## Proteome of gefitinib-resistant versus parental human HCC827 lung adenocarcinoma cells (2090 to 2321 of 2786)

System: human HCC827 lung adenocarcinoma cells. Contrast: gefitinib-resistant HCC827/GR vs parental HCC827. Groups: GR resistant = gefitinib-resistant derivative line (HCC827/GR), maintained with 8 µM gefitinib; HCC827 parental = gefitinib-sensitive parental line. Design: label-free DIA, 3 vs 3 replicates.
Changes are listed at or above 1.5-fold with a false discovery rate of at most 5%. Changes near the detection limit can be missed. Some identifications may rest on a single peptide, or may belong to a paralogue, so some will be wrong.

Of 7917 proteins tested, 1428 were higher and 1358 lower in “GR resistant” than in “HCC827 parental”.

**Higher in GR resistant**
Gene,Accession,Description,Factor,Replicates agreeing
DENND3,A2RUS2,DENN domain-containing protein 3,1.8×,3/3
PVR,P15151,Poliovirus receptor,1.8×,3/3
ATP6V0D1,P61421,V-type proton ATPase subunit d 1,1.8×,3/3
HPCAL1,P37235,Hippocalcin-like protein 1,1.8×,3/3
POFUT2,Q9Y2G5,GDP-fucose protein O-fucosyltransferase 2,1.8×,3/3
MIEN1,Q9BRT3,Migration and invasion enhancer 1,1.8×,3/3
TIMP2,P16035,Metalloproteinase inhibitor 2,1.8×,3/3
MSN,P26038,Moesin,1.8×,3/3
SOD1,P00441,Superoxide dismutase [Cu-Zn],1.8×,3/3
SEC22B,O75396,Vesicle-trafficking protein SEC22b,1.8×,3/3
RAB13,P51153,Ras-related protein Rab-13,1.8×,3/3
PRRC1,Q96M27,Protein PRRC1,1.8×,3/3
ABHD12,Q8N2K0,Lysophosphatidylserine lipase ABHD12,1.8×,3/3
NAXD,Q8IW45,ATP-dependent (S)-NAD(P)H-hydrate dehydratase,1.8×,3/3
COTL1,Q14019,Coactosin-like protein,1.8×,3/3
RAB3IL1,Q8TBN0,Guanine nucleotide exchange factor for Rab-3A,1.8×,3/3
CLN3,Q13286,Battenin,1.8×,3/3
MT-CO2,P00403,Cytochrome c oxidase subunit 2,1.8×,3/3
NME6,O75414,Nucleoside diphosphate kinase 6,1.8×,3/3
STXBP1,P61764,Syntaxin-binding protein 1,1.8×,3/3
ALS2,Q96Q42,Alsin,1.8×,3/3
COX6A1,P12074,"Cytochrome c oxidase subunit 6A1, mitochondrial",1.8×,3/3
TMEM184A,Q6ZMB5,Transmembrane protein 184A,1.8×,3/3
GNAI2,P04899,Guanine nucleotide-binding protein G(i) subunit alpha-2,1.8×,3/3
PDXK,O00764,Pyridoxal kinase,1.8×,3/3
PLIN2,Q99541,Perilipin-2,1.8×,3/3
TANGO2,Q6ICL3,Transport and Golgi organization protein 2 homolog,1.8×,3/3
WIPF2,Q8TF74,WAS/WASL-interacting protein family member 2,1.8×,3/3
MGST1,P10620,Microsomal glutathione S-transferase 1,1.8×,3/3
AFG1L,Q8WV93,AFG1-like ATPase,1.8×,3/3
PICALM,Q13492,Phosphatidylinositol-binding clathrin assembly protein,1.8×,3/3
CAPZA2,P47755,F-actin-capping protein subunit alpha-2,1.8×,3/3
KIF21A,Q7Z4S6,Kinesin-like protein KIF21A,1.8×,3/3
ADPRS,Q9NX46,ADP-ribosylhydrolase ARH3,1.8×,3/3
CMAS,Q8NFW8,N-acylneuraminate cytidylyltransferase,1.8×,3/3
RAP1A,P62834,Ras-related protein Rap-1A,1.8×,3/3
DGAT1,O75907,Diacylglycerol O-acyltransferase 1,1.8×,3/3
CYBA,P13498,Cytochrome b-245 light chain,1.8×,3/3
ZFTRAF1,P0DTL6,Zinc finger TRAF-type-containing protein 1,1.8×,3/3
NNT,Q13423,"NAD(P) transhydrogenase, mitochondrial",1.8×,3/3
AP2A2,O94973,AP-2 complex subunit alpha-2,1.8×,3/3
GNA13,Q14344,Guanine nucleotide-binding protein subunit alpha-13,1.8×,3/3
ACTR1A,P61163,Alpha-centractin,1.8×,3/3
TMEM104,Q8NE00,Transmembrane protein 104,1.8×,2/2
MPI,P34949,Mannose-6-phosphate isomerase,1.8×,3/3
UQCRQ,O14949,Cytochrome b-c1 complex subunit 8,1.8×,3/3
COA3,Q9Y2R0,"Cytochrome c oxidase assembly factor 3 homolog, mitochondrial",1.8×,3/3
DCTN3,O75935,Dynactin subunit 3,1.8×,3/3
TUBB3,Q13509,Tubulin beta-3 chain,1.8×,3/3
ACTN4,O43707,Alpha-actinin-4,1.8×,3/3
ARL6IP5,O75915,PRA1 family protein 3,1.8×,3/3
TBC1D17,Q9HA65,TBC1 domain family member 17,1.8×,3/3
WASL,O00401,Actin nucleation-promoting factor WASL,1.8×,3/3
SDHB,P21912,"Succinate dehydrogenase [ubiquinone] iron-sulfur subunit, mitochondrial",1.8×,3/3
AHNAK,Q09666,Neuroblast differentiation-associated protein AHNAK,1.8×,3/3
AGTRAP,Q6RW13,Type-1 angiotensin II receptor-associated protein,1.8×,3/3
NEU1,Q99519,Sialidase-1,1.8×,3/3
VNN1,O95497,Pantetheinase,1.8×,3/3
VAMP5,O95183,Vesicle-associated membrane protein 5,1.8×,3/3
RAB1B,Q9H0U4,Ras-related protein Rab-1B,1.8×,3/3
ARHGAP26,Q9UNA1,Rho GTPase-activating protein 26,1.8×,3/3
ARFGEF3,Q5TH69,Brefeldin A-inhibited guanine nucleotide-exchange protein 3,1.8×,3/3
ETFDH,Q16134,"Electron transfer flavoprotein-ubiquinone oxidoreductase, mitochondrial",1.8×,3/3
GALC,P54803,Galactocerebrosidase,1.8×,3/3
UTRN,P46939,Utrophin,1.8×,3/3
SLC38A9,Q8NBW4,Neutral amino acid transporter 9,1.8×,3/3
RND3,P61587,Rho-related GTP-binding protein RhoE,1.8×,3/3
ALDH7A1,P49419,Alpha-aminoadipic semialdehyde dehydrogenase,1.8×,3/3
IREB2,P48200,Iron-responsive element-binding protein 2,1.8×,3/3
LRCH4,O75427,Leucine-rich repeat and calponin homology domain-containing protein 4,1.8×,3/3
PIR,O00625,Pirin,1.8×,3/3
MGMT,P16455,Methylated-DNA--protein-cysteine methyltransferase,1.8×,3/3
HERPUD1,Q15011,Homocysteine-responsive endoplasmic reticulum-resident ubiquitin-like domain member 1 protein,1.8×,3/3
SHTN1,A0MZ66,Shootin-1,1.8×,3/3
TDRD7,Q8NHU6,Tudor domain-containing protein 7,1.8×,3/3
CMTR2,Q8IYT2,Cap-specific mRNA (nucleoside-2'-O-)-methyltransferase 2,1.8×,3/3
ABCC4,O15439,ATP-binding cassette sub-family C member 4,1.8×,3/3
BLVRB,P30043,Flavin reductase (NADPH),1.8×,3/3
MAN2B1,O00754,Lysosomal alpha-mannosidase,1.8×,3/3
GSTM3,P21266,Glutathione S-transferase Mu 3,1.8×,3/3
VPS13C,Q709C8,Intermembrane lipid transfer protein VPS13C,1.8×,3/3
TUT4,Q5TAX3,Terminal uridylyltransferase 4,1.8×,3/3
LIN7C,Q9NUP9,Protein lin-7 homolog C,1.8×,3/3
DPP8,Q6V1X1,Dipeptidyl peptidase 8,1.8×,3/3
DOCK1,Q14185,Dedicator of cytokinesis protein 1,1.8×,3/3
VAMP2,P63027,Vesicle-associated membrane protein 2,1.8×,3/3
NFU1,Q9UMS0,"NFU1 iron-sulfur cluster scaffold homolog, mitochondrial",1.8×,3/3
PEA15,Q15121,Astrocytic phosphoprotein PEA-15,1.8×,3/3
WDR55,Q9H6Y2,WD repeat-containing protein 55,1.8×,3/3
BNIP3L,O60238,BCL2/adenovirus E1B 19 kDa protein-interacting protein 3-like,1.8×,3/3
VPS53,Q5VIR6,Vacuolar protein sorting-associated protein 53 homolog,1.8×,3/3
H1-3,P16402,Histone H1.3,1.8×,3/3
MLEC,Q14165,Malectin,1.8×,3/3
CXorf38,Q8TB03,Uncharacterized protein CXorf38,1.8×,3/3
CTSB,P07858,Cathepsin B,1.8×,3/3
SPIRE1,Q08AE8,Protein spire homolog 1,1.8×,3/3
LIG4,P49917,DNA ligase 4,1.8×,3/3
LYPLA2,O95372,Acyl-protein thioesterase 2,1.8×,3/3
GIT2,Q14161,ARF GTPase-activating protein GIT2,1.8×,3/3
PDHB,P11177,"Pyruvate dehydrogenase E1 component subunit beta, mitochondrial",1.8×,3/3
STAMBP,O95630,STAM-binding protein,1.7×,3/3
ALDOA,P04075,Fructose-bisphosphate aldolase A,1.7×,3/3
PLEKHA1,Q9HB21,Pleckstrin homology domain-containing family A member 1,1.7×,3/3
RABL6,Q3YEC7,Rab-like protein 6,1.7×,3/3
PRKAA2,P54646,5'-AMP-activated protein kinase catalytic subunit alpha-2,1.7×,3/3
ERBB3,P21860,Receptor tyrosine-protein kinase erbB-3,1.7×,3/3
PTDSS2,Q9BVG9,Phosphatidylserine synthase 2,1.7×,3/3
SERINC1,Q9NRX5,Serine incorporator 1,1.7×,3/3
STK3,Q13188,Serine/threonine-protein kinase 3,1.7×,3/3
SLC38A2,Q96QD8,Sodium-coupled neutral amino acid symporter 2,1.7×,3/3
NISCH,Q9Y2I1,Nischarin,1.7×,3/3
TFG,Q92734,Protein TFG,1.7×,3/3
PROSER2,Q86WR7,Proline and serine-rich protein 2,1.7×,3/3
STXBP4,Q6ZWJ1,Syntaxin-binding protein 4,1.7×,3/3
ERLIN2,O94905,Erlin-2,1.7×,3/3
ASAP1,Q9ULH1,"Arf-GAP with SH3 domain, ANK repeat and PH domain-containing protein 1",1.7×,3/3

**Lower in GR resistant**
Gene,Protein id,Description,Factor,Replicates agreeing
FOXK2,Q01167,Forkhead box protein K2,1.7×,3/3
FKBP14,Q9NWM8,Peptidyl-prolyl cis-trans isomerase FKBP14,1.7×,3/3
SAAL1,Q96ER3,Protein SAAL1,1.7×,3/3
TIMM8A,O60220,Mitochondrial import inner membrane translocase subunit Tim8 A,1.7×,3/3
SENP1,Q9P0U3,Sentrin-specific protease 1,1.7×,3/3
STS,P08842,Steryl-sulfatase,1.7×,3/3
PATJ,Q8NI35,InaD-like protein,1.7×,3/3
NKRF,O15226,NF-kappa-B-repressing factor,1.7×,3/3
PGP,A6NDG6,Glycerol-3-phosphate phosphatase,1.7×,3/3
SECISBP2,Q96T21,Selenocysteine insertion sequence-binding protein 2,1.7×,3/3
FEN1,P39748,Flap endonuclease 1,1.7×,3/3
RSL24D1,Q9UHA3,Probable ribosome biogenesis protein RLP24,1.7×,3/3
LYN,P07948,Tyrosine-protein kinase Lyn,1.7×,3/3
HSPA8,P11142,Heat shock cognate 71 kDa protein,1.7×,3/3
RAB34,Q9BZG1,Ras-related protein Rab-34,1.7×,3/3
CEP85,Q6P2H3,Centrosomal protein of 85 kDa,1.7×,3/3
CERS6,Q6ZMG9,Ceramide synthase 6,1.7×,3/3
RBM26,Q5T8P6,RNA-binding protein 26,1.7×,3/3
H2AC21,Q8IUE6,Histone H2A type 2-B,1.7×,3/3
EEPD1,Q7L9B9,Endonuclease/exonuclease/phosphatase family domain-containing protein 1,1.7×,3/3
POLR1F,Q3B726,DNA-directed RNA polymerase I subunit RPA43,1.7×,3/3
LUM,P51884,Lumican,1.7×,3/3
IMP3,Q9NV31,U3 small nucleolar ribonucleoprotein protein IMP3,1.7×,3/3
BAIAP2,Q9UQB8,BAR/IMD domain-containing adapter protein 2,1.7×,3/3
OXA1L,Q15070,Mitochondrial inner membrane protein OXA1L,1.7×,3/3
UBN1,Q9NPG3,Ubinuclein-1,1.7×,2/2
TRMT10A,Q8TBZ6,tRNA methyltransferase 10 homolog A,1.7×,2/2
TOMM34,Q15785,Mitochondrial import receptor subunit TOM34,1.7×,3/3
AIF1L,Q9BQI0,Allograft inflammatory factor 1-like,1.7×,3/3
CTNNB1,P35222,Catenin beta-1,1.7×,3/3
DDX54,Q8TDD1,ATP-dependent RNA helicase DDX54,1.7×,3/3
MARK3,P27448,MAP/microtubule affinity-regulating kinase 3,1.7×,3/3
URB1,O60287,Nucleolar pre-ribosomal-associated protein 1,1.7×,3/3
OFD1,O75665,Centriole and centriolar satellite protein OFD1,1.7×,3/3
LLPH,Q9BRT6,Protein LLP homolog,1.7×,3/3
DNAJC21,Q5F1R6,DnaJ homolog subfamily C member 21,1.7×,3/3
PRPF6,O94906,Pre-mRNA-processing factor 6,1.7×,3/3
ARRB1,P49407,Beta-arrestin-1,1.7×,3/3
CHCHD7,Q9BUK0,Coiled-coil-helix-coiled-coil-helix domain-containing protein 7,1.7×,3/3
VEZF1,Q14119,Vascular endothelial zinc finger 1,1.6×,3/3
ALDH3A2,P51648,Aldehyde dehydrogenase family 3 member A2,1.6×,3/3
CRTC1,Q6UUV9,CREB-regulated transcription coactivator 1,1.6×,3/3
TSC22D1,Q15714,TSC22 domain family protein 1,1.6×,3/3
KSR1,Q8IVT5,Kinase suppressor of Ras 1,1.6×,2/2
TMEM87B,Q96K49,Transmembrane protein 87B,1.6×,3/3
AFG2B,Q9BVQ7,ATPase family gene 2 protein homolog B,1.6×,3/3
DUS1L,Q6P1R4,tRNA-dihydrouridine(16/17) synthase [NAD(P)(+)]-like,1.6×,3/3
RBBP7,Q16576,Histone-binding protein RBBP7,1.6×,3/3
ORC5,O43913,Origin recognition complex subunit 5,1.6×,3/3
SPTLC2,O15270,Serine palmitoyltransferase 2,1.6×,3/3
RIOK1,Q9BRS2,Serine/threonine-protein kinase RIO1,1.6×,3/3
TIMM21,Q9BVV7,Mitochondrial import inner membrane translocase subunit Tim21,1.6×,3/3
CCDC124,Q96CT7,Coiled-coil domain-containing protein 124,1.6×,3/3
CTNND1,O60716,Catenin delta-1,1.6×,3/3
CPM,P14384,Carboxypeptidase M,1.6×,3/3
EPB41L1,Q9H4G0,Band 4.1-like protein 1,1.6×,3/3
EXOSC3,Q9NQT5,Exosome complex component RRP40,1.6×,3/3
SRP19,P09132,Signal recognition particle 19 kDa protein,1.6×,3/3
MBD1,Q9UIS9,Methyl-CpG-binding domain protein 1,1.6×,3/3
GGCT,O75223,Gamma-glutamylcyclotransferase,1.6×,3/3
TSEN54,Q7Z6J9,tRNA-splicing endonuclease subunit Sen54,1.6×,3/3
VARS1,P26640,Valine--tRNA ligase,1.6×,3/3
PRPF38B,Q5VTL8,Pre-mRNA-splicing factor 38B,1.6×,3/3
MSH3,P20585,DNA mismatch repair protein Msh3,1.6×,3/3
CISD2,Q8N5K1,CDGSH iron-sulfur domain-containing protein 2,1.6×,3/3
GNL3L,Q9NVN8,Guanine nucleotide-binding protein-like 3-like protein,1.6×,3/3
SUPT16H,Q9Y5B9,FACT complex subunit SPT16,1.6×,3/3
HYPK,Q9NX55,Huntingtin-interacting protein K,1.6×,3/3
PITPNC1,Q9UKF7,Cytoplasmic phosphatidylinositol transfer protein 1,1.6×,3/3
MYO5B,Q9ULV0,Unconventional myosin-Vb,1.6×,3/3
RPRD1B,Q9NQG5,Regulation of nuclear pre-mRNA domain-containing protein 1B,1.6×,3/3
USP36,Q9P275,Ubiquitin carboxyl-terminal hydrolase 36,1.6×,3/3
DDX55,Q8NHQ9,ATP-dependent RNA helicase DDX55,1.6×,3/3
FKBP10,Q96AY3,Peptidyl-prolyl cis-trans isomerase FKBP10,1.6×,3/3
ATL2,Q8NHH9,Atlastin-2,1.6×,3/3
ENC1,O14682,Ectoderm-neural cortex protein 1,1.6×,3/3
BTF3,P20290,Transcription factor BTF3,1.6×,3/3
DHRS7B,Q6IAN0,Dehydrogenase/reductase SDR family member 7B,1.6×,3/3
TSR1,Q2NL82,Pre-rRNA-processing protein TSR1 homolog,1.6×,3/3
PPAN,Q9NQ55,Suppressor of SWI4 1 homolog,1.6×,3/3
MARCHF6,O60337,E3 ubiquitin-protein ligase MARCHF6,1.6×,3/3
ZBTB21,Q9ULJ3,Zinc finger and BTB domain-containing protein 21,1.6×,3/3
PCIF1,Q9H4Z3,mRNA (2'-O-methyladenosine-N(6)-)-methyltransferase,1.6×,3/3
NSA2,O95478,Ribosome biogenesis protein NSA2 homolog,1.6×,3/3
UTP23,Q9BRU9,rRNA-processing protein UTP23 homolog,1.6×,3/3
RAB33B,Q9H082,Ras-related protein Rab-33B,1.6×,3/3
LLGL2,Q6P1M3,LLGL scribble cell polarity complex component 2,1.6×,3/3
MYO1B,O43795,Unconventional myosin-Ib,1.6×,3/3
DGKA,P23743,Diacylglycerol kinase alpha,1.6×,3/3
TMEM165,Q9HC07,Putative divalent cation/proton antiporter TMEM165,1.6×,3/3
GTF3C2,Q8WUA4,General transcription factor 3C polypeptide 2,1.6×,3/3
STEEP1,Q9H5V9,STING ER exit protein,1.6×,2/2
EIF3F,O00303,Eukaryotic translation initiation factor 3 subunit F,1.6×,3/3
NSFL1C,Q9UNZ2,NSFL1 cofactor p47,1.6×,3/3
SMS,P52788,Spermine synthase,1.6×,3/3
SRP72,O76094,Signal recognition particle subunit SRP72,1.6×,3/3
IRF2,P14316,Interferon regulatory factor 2,1.6×,3/3
CCDC12,Q8WUD4,Coiled-coil domain-containing protein 12,1.6×,3/3
MED11,Q9P086,Mediator of RNA polymerase II transcription subunit 11,1.6×,3/3
CEP43,O95684,Centrosomal protein 43,1.6×,3/3
HGFAC,Q04756,Hepatocyte growth factor activator serine protease,1.6×,3/3
LBR,Q14739,Delta(14)-sterol reductase LBR,1.6×,3/3
TRAF3IP2,O43734,E3 ubiquitin ligase TRAF3IP2,1.6×,2/2
IFI16,Q16666,Gamma-interferon-inducible protein 16,1.6×,3/3
PUM3,Q15397,Pumilio homolog 3,1.6×,3/3
MAN2A1,Q16706,Alpha-mannosidase 2,1.6×,3/3
PPIH,O43447,Peptidyl-prolyl cis-trans isomerase H,1.6×,3/3
XRCC1,P18887,DNA repair protein XRCC1,1.6×,3/3
WDCP,Q9H6R7,WD repeat and coiled-coil-containing protein,1.6×,3/3
FOXJ3,Q9UPW0,Forkhead box protein J3,1.6×,3/3
RBBP4,Q09028,Histone-binding protein RBBP4,1.6×,3/3
COIL,P38432,Coilin,1.6×,3/3
POLR2I,P36954,DNA-directed RNA polymerase II subunit RPB9,1.6×,3/3
XPO5,Q9HAV4,Exportin-5,1.6×,3/3
JPT1,Q9UK76,Jupiter microtubule associated homolog 1,1.6×,3/3
SAP30,O75446,Histone deacetylase complex subunit SAP30,1.6×,3/3